## RBM10 (RNA-binding protein 10), Homo sapiens (entries 1 to 254 of 762)

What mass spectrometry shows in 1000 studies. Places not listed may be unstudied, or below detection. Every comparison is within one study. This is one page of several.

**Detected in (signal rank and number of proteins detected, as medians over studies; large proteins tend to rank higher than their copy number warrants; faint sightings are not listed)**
  AGS cells; rank 81 of 5300 (3 studies, 68 to 800)
  cancer cell lines; rank 440 of 7300 (1 study)
  Flp-In T-REx 293 cells; rank 490 of 8300 (1 study)
  MUTZ-3 cells; rank 520 of 4200 (1 study)
  D283 Med cells; rank 790 of 9600 (1 study)
  iPSC-derived retinal pigment epithelium; rank 770 of 7600 (1 study)
  RC-K8 cells; rank 790 of 7800 (1 study)
  NALM-6 cells; rank 810 of 8100 (1 study)
  fibroblasts (Homo sapiens with Human betaherpesvirus 5); rank 750 of 6900 (1 study)
  iPSC-derived neuronal cells; rank 820 of 7600 (1 study)
  GSC456 glioblastoma stem cells; rank 810 of 7000 (1 study)
  iPSC-derived neural cells; rank 900 of 8300 (1 study)
  embryoid bodies; rank 870 of 7200 (1 study)
  Huh7 cells (Homo sapiens with MERS coronavirus); rank 850 of 6900 (1 study)
  U1 cells (Homo sapiens with Human immunodeficiency virus 1); rank 830 of 6400 (1 study)
  1321N1 cells; rank 1100 of 11000 (1 study)
  AC16 cells (Homo sapiens with Severe acute respiratory syndrome coronavirus 2); rank 690 of 4400 (1 study)
  tumor; rank 840 of 6200 (1 study)
  Huh7 cells (Homo sapiens with SARS coronavirus); rank 850 of 6500 (1 study)
  myotubes; rank 740 of 4800 (1 study)
  SEM cells; rank 960 of 8100 (1 study)
  293T cells (Homo sapiens with Severe acute respiratory syndrome coronavirus 2); rank 930 of 7600 (1 study)
  HLE-B3 cells; rank 750 of 4600 (1 study)
  LM2 cells; rank 950 of 7400 (1 study)
  BT-549 cells; rank 920 of 7000 (3 studies, 880 to 1200)
  BT-20 cells; rank 1000 of 8100 (1 study)
  KBM-7 cells; rank 1000 of 7500 (1 study)
  ovarian clear cell carcinoma cells; rank 920 of 6100 (1 study)
  embryonic stem cells; rank 990 of 7100 (6 studies, 600 to 2200)
  N/TERT-1 keratinocytes; rank 980 of 6900 (1 study)
  MOLT-4 cells; rank 890 of 5600 (2 studies, 510 to 1300)
  SNU-423 cells; rank 990 of 6600 (1 study)
  SCC13 cells; rank 810 of 4400 (1 study)
  Ishikawa cells; rank 1000 of 6800 (1 study)
  KM12L4a cells; rank 940 of 5600 (1 study)
  pancreatic neuroendocrine neoplasm; rank 1100 of 7000 (1 study)
  KYSE-270 cells; rank 1200 of 8300 (1 study)
  HK-2 cells; rank 870 of 4600 (2 studies, 460 to 1300)
  fibroblasts (Homo sapiens with Murine respirovirus); rank 1100 of 7300 (1 study)
  HK-2 cells (Homo sapiens with Severe acute respiratory syndrome coronavirus 2); rank 850 of 4300 (1 study)
  RPMI-8226 cells; rank 900 of 4900 (3 studies, 880 to 2200)
  LS180 cells; rank 1400 of 11000 (1 study)
  hematopoietic stem cells; rank 790 of 3500 (1 study)
  A549 cells (Homo sapiens with Simian adenovirus Y25 with Severe acute respiratory syndrome coronavirus 2); rank 1100 of 6400 (1 study)
  CHP-212 cells; rank 590 of 1900 (1 study)
  Huh7 cells (Homo sapiens with Severe acute respiratory syndrome coronavirus 2); rank 1000 of 5900 (2 studies, 910 to 1200)
  neural stem cells; rank 1200 of 8400 (2 studies, 1200 to 1300)
  spleen; rank 780 of 3200 (1 study)
  NT2-D1 cells; rank 960 of 4800 (1 study)
  MD55A3 cells; rank 1200 of 7700 (1 study)
  Hep3B2.1-7 cells; rank 1100 of 6600 (1 study)
  acute myeloid leukemia cells; rank 920 of 4300 (1 study)
  SK-N-SH cells (Homo sapiens with Severe acute respiratory syndrome coronavirus 2); rank 960 of 4600 (1 study)
  A2780 cells; rank 1100 of 6100 (4 studies, 580 to 1800)
  SH-SY5Y cells; rank 1200 of 7500 (13 studies, middle half 1100 to 1700)
  pericytes (Homo sapiens with Severe acute respiratory syndrome coronavirus 2); rank 1100 of 6500 (1 study)
  RS4;11 cells; rank 1100 of 5800 (1 study)
  tumor pericytes; rank 1100 of 5600 (1 study)
  PSN1 cells; rank 1400 of 8900 (1 study)
  prostate cancer cells; rank 1300 of 8400 (2 studies, 1200 to 1500)
  AML cells; rank 1100 of 5800 (4 studies, 640 to 1500)
  Mast97 cells; rank 1400 of 8700 (1 study)
  MAST109 cells; rank 1400 of 8700 (1 study)
  HaCaT cells (Homo sapiens with Human alphaherpesvirus 1); rank 1100 of 5800 (1 study)
  proximal tubular epithelial cells; rank 1200 of 6400 (1 study)
  pancreatic cancer cells; rank 1200 of 6300 (3 studies, 1100 to 2200)
  cervical squamous cell carcinoma cells; rank 1200 of 6300 (1 study)
  CD34+ hematopoietic stem/progenitor cells; rank 1300 of 7000 (1 study)
  pericytes (Homo sapiens with Human immunodeficiency virus 1 with Severe acute respiratory syndrome coronavirus 2); rank 1200 of 6500 (1 study)
  SW480 cells; rank 1200 of 6700 (8 studies, middle half 1100 to 1500)
  gastric cancer cell lines; rank 1300 of 7500 (1 study)
  dermal microvascular endothelial cells; rank 1200 of 6700 (2 studies, 1100 to 1400)
  SW620 cells; rank 1200 of 6500 (5 studies, 890 to 1600)
  iPSC-derived cardioids; rank 1000 of 4600 (1 study)
  U937 cells; rank 1200 of 5800 (5 studies, 820 to 2200)
  NB1 cells; rank 1400 of 8300 (2 studies, 970 to 1800)
  OCI-Ly1 cells; rank 1400 of 7900 (1 study)
  UT-7 cells; rank 1200 of 5900 (1 study)
  1411H cells; rank 700 of 2100 (1 study)
  BeWo b30 cells; rank 980 of 4000 (1 study)
  HAP1 cells; rank 1300 of 7000 (12 studies, middle half 1000 to 1500)
  HMC3 cells; rank 1400 of 8100 (2 studies, 1200 to 1600)
  stem cell-derived islets; rank 1100 of 4700 (1 study)
  MFM223 and MDA-MB-231 cells; rank 1300 of 6900 (1 study)
  TEX cells; rank 1300 of 6800 (1 study)
  LP-1 cells; rank 1400 of 8100 (1 study)
  SK-N-BE(2) cells (Homo sapiens with Human alphaherpesvirus 3); rank 1200 of 5600 (1 study)
  OVCAR-8 cells; rank 1300 of 6300 (2 studies, 520 to 2000)
  valve interstitial cells; rank 1400 of 7600 (1 study)
  peripheral blood AML blasts; rank 1200 of 5500 (1 study)
  CD4+ T cells; rank 1400 of 7700 (3 studies, 900 to 1800)
  stem cell-derived cerebral organoids; rank 1200 of 5600 (1 study)
  MIA PaCa-2 cells; rank 1200 of 6100 (9 studies, middle half 1000 to 1600)
  A375 cells; rank 1200 of 6000 (13 studies, middle half 1100 to 1600)
  K029A cells; rank 1300 of 6600 (1 study)
  A431 cells; rank 1400 of 8000 (2 studies, 820 to 2000)
  SIG-M5 cells; rank 1200 of 5800 (1 study)
  Ewing sarcoma xenograft tumors (Homo sapiens with Mus musculus); rank 1200 of 5600 (1 study)
  HCT-15 cells; rank 1200 of 5900 (2 studies, 720 to 1800)
  KCNR cells; rank 1500 of 8700 (1 study)
  HUVEC-CS cells; rank 1200 of 5900 (1 study)
  T-ALL cells; rank 1100 of 4800 (2 studies, 1000 to 1200)
  osteosarcoma cells; rank 1400 of 7100 (1 study)
  iPSC-derived cardiac cells; rank 1300 of 6800 (1 study)
  astrocytes (Homo sapiens with Human immunodeficiency virus 1 with Severe acute respiratory syndrome coronavirus 2); rank 1200 of 5600 (1 study)
  OMM2.3 cells; rank 940 of 3300 (1 study)
  TIG-3 cells; rank 1300 of 6700 (1 study)
  SK-MEL-28 cells; rank 1400 of 7000 (2 studies, 680 to 2100)
  VCaP cells; rank 1300 of 6300 (2 studies, 1200 to 1400)
  HEK293 cells; rank 1300 of 6000 (45 studies, middle half 1100 to 1600)
  Merkel cell carcinoma xenograft tumor (Homo sapiens with Mus musculus); rank 1700 of 11000 (1 study)
  293T cells; rank 1200 of 5400 (2 studies, 960 to 1500)
  SNU-C5 cells (Homo sapiens with Escherichia coli); rank 1600 of 9100 (1 study)
  COR-L24 cells; rank 1500 of 8500 (1 study)
  LNCaP AI cells; rank 1400 of 6700 (1 study)
  OPM-2 cells; rank 1500 of 8100 (1 study)
  foreskin fibroblasts; rank 1400 of 7200 (1 study)
  CHME3 cells; rank 1000 of 3800 (1 study)
  SK-N-BE(2) cells; rank 1400 of 6600 (2 studies, 990 to 1700)
  Kasumi-1 cells; rank 1200 of 5000 (2 studies, 1100 to 1300)
  RD cells (Homo sapiens with Enterovirus A71); rank 860 of 2600 (1 study)
  fibroblasts; rank 1400 of 7000 (4 studies, 1100 to 2800)
  medulloblastoma; rank 1500 of 7700 (2 studies, 1100 to 1900)
  pluripotent stem cell-derived neurons; rank 1100 of 4100 (1 study)
  Ewing sarcoma cells; rank 1500 of 7300 (1 study)
  pancreas; rank 1300 of 5400 (4 studies, 1100 to 2000)
  NCI-H1568 cells; rank 1400 of 7200 (1 study)
  HEK293A cells; rank 1100 of 4400 (1 study)
  SNU-C5 cells; rank 1500 of 8000 (1 study)
  GP2d cells; rank 1400 of 6200 (1 study)
  neural retina; rank 500 of 810 (1 study)
  urothelial tumoroids; rank 1100 of 3800 (1 study)
  LS1034 cells; rank 1600 of 7900 (1 study)
  NBL-S cells; rank 1100 of 3900 (1 study)
  RD cells; rank 1600 of 7700 (2 studies, 1200 to 1900)
  NLF cells; rank 1100 of 3600 (1 study)
  OV231 cells; rank 1500 of 7200 (1 study)
  neural progenitor cells; rank 1300 of 5700 (5 studies, 1300 to 1700)
  TT cells; rank 1600 of 8100 (1 study)
  head and neck squamous cell carcinoma tumor; rank 1700 of 9200 (1 study)
  SK-MEL-239 cells; rank 1200 of 4700 (1 study)
  HL-60 cells; rank 1300 of 5700 (3 studies, 1200 to 2000)
  lymphoblastoid cells; rank 1100 of 3600 (2 studies, 960 to 1200)
  DKFZ-BT66 cells; rank 1400 of 5700 (1 study)
  ERα-CALUX cells; rank 1200 of 4700 (1 study)
  NCI-H929 cells; rank 1700 of 8500 (1 study)
  OCI-AML2 cells; rank 1400 of 6100 (1 study)
  brain organoids (Homo sapiens with Oropouche virus); rank 1300 of 5200 (1 study)
  JJN-3 cells; rank 1700 of 8400 (1 study)
  PL-21 cells; rank 1400 of 5700 (1 study)
  HEL92.1.7 cells; rank 1400 of 5800 (1 study)
  neurons; rank 1400 of 5800 (1 study)
  giant cell tumor of bone cells; rank 1500 of 7000 (1 study)
  colon cancer cells; rank 1400 of 6100 (1 study)
  RH36 cells; rank 1200 of 4300 (1 study)
  KM12SM cells; rank 1500 of 6700 (1 study)
  MM6 cells; rank 1400 of 5900 (1 study)
  skin tumor; rank 1500 of 6500 (1 study)
  NB4 cells; rank 1300 of 4900 (2 studies, 1100 to 1400)
  A549 cells (Homo sapiens with Severe acute respiratory syndrome coronavirus 2); rank 1400 of 6000 (2 studies, 1100 to 1800)
  PLB-985 cells; rank 1400 of 5900 (1 study)
  KMS-34 cells; rank 1300 of 4700 (1 study)
  HaCaT cells; rank 1400 of 5800 (5 studies, 1200 to 2100)
  GAMG cells; rank 1600 of 7000 (2 studies, 1400 to 1700)
  T-REx-293 cells; rank 1600 of 7100 (2 studies, 1500 to 1600)
  induced pluripotent stem cells; rank 1600 of 7300 (18 studies, middle half 1200 to 1900)
  HEK293T cells; rank 1400 of 5300 (46 studies, middle half 1100 to 1700)
  kidney tubular epithelial cells; rank 1800 of 9200 (1 study)
  JeKo-1 cells; rank 1400 of 5500 (1 study)
  Huh7 cells; rank 1600 of 7300 (10 studies, middle half 1200 to 1900)
  double-positive cells; rank 1400 of 5800 (1 study)
  astrocytes (Homo sapiens with Severe acute respiratory syndrome coronavirus 2); rank 1400 of 5600 (1 study)
  diffuse intrinsic pontine glioma cells; rank 960 of 2600 (1 study)
  RKO cells; rank 1400 of 5200 (9 studies, middle half 980 to 1700)
  SD-1 cells; rank 1400 of 5700 (1 study)
  KM12C cells; rank 1600 of 6800 (1 study)
  Calu-3 cells; rank 1600 of 7400 (2 studies, 1400 to 1900)
  A549-hACE2 cells (Homo sapiens with Severe acute respiratory syndrome coronavirus 2); rank 1600 of 6700 (1 study)
  SF188 cells; rank 1000 of 2800 (1 study)
  iPSC-derived neurons; rank 1500 of 6600 (5 studies, 1100 to 3100)
  Jurkat cells; rank 1400 of 5600 (19 studies, middle half 1200 to 1700)
  WM239A cells; rank 1600 of 7200 (1 study)
  imBMEP-A cells; rank 1100 of 3500 (1 study)
  SET-2 cells; rank 1500 of 5900 (1 study)
  SW480 and SW620 cells; rank 1200 of 3700 (1 study)
  Mono-Mac-6 cells; rank 1500 of 6000 (1 study)
  A549-ACE2 cells; rank 1400 of 5700 (3 studies, 780 to 1600)
  naive pluripotent stem cells; rank 1300 of 4300 (1 study)
  PEO1 cells; rank 1500 of 6300 (1 study)
  VM-Cub-1 cells; rank 940 of 2400 (1 study)
  lung; rank 1800 of 8800 (3 studies, 1800 to 3600)
  SW1990 cells; rank 1600 of 7000 (1 study)
  Calu-3 cells (Homo sapiens with Severe acute respiratory syndrome coronavirus 2); rank 1700 of 7400 (3 studies, 1200 to 2000)
  JHOC-5 cells; rank 1600 of 6900 (2 studies, 1300 to 1900)
  A549-hACE2 cells; rank 1600 of 6700 (1 study)
  DKFZ-BT40 cells; rank 1500 of 5600 (1 study)
  U2OS cells; rank 1400 of 5200 (18 studies, middle half 1100 to 2400)
  A549 cells (Homo sapiens with Human adenovirus C serotype 5); rank 1500 of 5600 (1 study)
  ME-1 cells; rank 1500 of 5800 (1 study)
  K562 cells; rank 1500 of 6000 (22 studies, middle half 1400 to 2000)
  A549-ACE2 cells (Homo sapiens with Severe acute respiratory syndrome coronavirus 2); rank 1500 of 5700 (3 studies, 840 to 1600)
  KM12 cells; rank 1400 of 5500 (2 studies, 1100 to 1800)
  KG-1 cells; rank 1500 of 6000 (1 study)
  ML-2 cells; rank 1500 of 5800 (1 study)
  SW1463 cells; rank 1800 of 8600 (1 study)
  SUM159PT cells; rank 1500 of 5600 (5 studies, 940 to 2900)
  MelJuSo cells; rank 1400 of 5000 (2 studies, 1100 to 1700)
  mesangial cells; rank 1600 of 6800 (1 study)
  EBC-1 cells; rank 1400 of 5000 (2 studies, 830 to 2000)
  EOL-1 cells; rank 1500 of 5900 (1 study)
  HPB-ALL cells; rank 1100 of 3200 (1 study)
  SU.86.86 cells; rank 1800 of 7900 (1 study)
  lymphoma cell lines; rank 1900 of 9100 (1 study)
  peripheral blood leukemia cells; rank 1500 of 5600 (3 studies, 1200 to 1700)
  Hs 578T cells; rank 1500 of 5600 (2 studies, 500 to 2500)
  A375R cells; rank 1500 of 5600 (1 study)
  OCI-AML5 cells; rank 1600 of 5900 (1 study)
  urothelial cells; rank 1800 of 7500 (1 study)
  Burkitt lymphoma tumor; rank 1400 of 4900 (1 study)
  skeletal muscle fibers; rank 1200 of 3200 (1 study)
  vertebra bone marrow; rank 1500 of 5400 (1 study)
  MDA-MB-435 cells; rank 920 of 2000 (1 study)
  HBLAK cells; rank 1000 of 2400 (1 study)
  LOUCY cells; rank 1200 of 3600 (1 study)
  PeTa cells; rank 1200 of 3700 (1 study)
  lentoid bodies; rank 1900 of 8700 (1 study)
  KG-1a cells; rank 1600 of 6000 (1 study)
  cultured cancer cells; rank 1900 of 8300 (1 study)
  HEK293 Flp-In cells; rank 1900 of 8400 (1 study)
  metastatic pancreatic ductal adenocarcinoma tumor; rank 1700 of 7000 (1 study)
  thymus; rank 1200 of 3100 (1 study)
  cardiac organoids; rank 1500 of 5200 (2 studies, 380 to 2600)
  hESC-derived organoids; rank 1800 of 7200 (1 study)
  medulloblastoma tumor; rank 1900 of 8300 (1 study)
  22Rv1 cells; rank 1500 of 5100 (7 studies, 950 to 2200)
  Flp-In 293 cells; rank 1800 of 7700 (1 study)
  ACH-3P cells; rank 1100 of 2600 (1 study)
  pericytes; rank 1700 of 6500 (1 study)
  MCF7 and T47D cells; rank 1800 of 7400 (1 study)
  HCCLM3 cells; rank 1600 of 5800 (1 study)
  urothelial tumor cells; rank 1300 of 3700 (1 study)
  telencephalic organoids; rank 1600 of 5900 (1 study)
  A549-ACE2 cells (Homo sapiens with Severe acute respiratory syndrome-related coronavirus); rank 1600 of 5700 (1 study)
  urothelial cells (Homo sapiens with BK polyomavirus); rank 1900 of 7500 (1 study)
  H460 cells; rank 1500 of 4800 (2 studies, 1300 to 1700)
  Expi293F cells; rank 1300 of 3400 (1 study)
  OVCAR-3 cells; rank 2000 of 8700 (2 studies, 1800 to 2200)
  peripheral blood mononuclear cells; rank 1700 of 6100 (4 studies, 1400 to 2800)
  2-cell embryo; rank 1700 of 6100 (1 study)
  luminal progenitor cells; rank 1700 of 5800 (1 study)
  WPMY-1 cells; rank 1200 of 3100 (1 study)
  HSMM-C3 cells; rank 1400 of 4100 (1 study)
  H4 cells; rank 1600 of 5100 (1 study)
  P12-ICHIKAWA cells; rank 1300 of 3300 (1 study)